# SCO5293 – Oxygenase subunit, Streptomyces coelicolor

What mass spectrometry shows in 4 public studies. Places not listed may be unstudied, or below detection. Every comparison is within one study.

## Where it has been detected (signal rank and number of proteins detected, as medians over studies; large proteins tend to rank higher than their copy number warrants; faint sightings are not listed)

* cultured cells  no. 210 of 1900 (4 studies, 160 to 430)

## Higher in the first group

* M1152 vs M145 at 33 h after inoculation — mycelium of Streptomyces coelicolor M1152 from batch fermentations vs mycelium of Streptomyces coelicolor M145 from batch fermentations — 1.6x (n=3)

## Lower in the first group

* 65 h vs 33 h after inoculation (after vs before phosphate depletion) — mycelium of Streptomyces coelicolor M1152 from batch fermentations — 2.8x (n=3)
* strain 9H1B vs wild type — Streptomyces coelicolor colonies grown on SFM agar — 1.5x (n=3)
* atrA overexpression vs empty vector, both in scbA deletion strain, 27 h — Streptomyces coelicolor A3(2) scbA deletion strains grown on solid 79NG medium — 1.8x (n=3)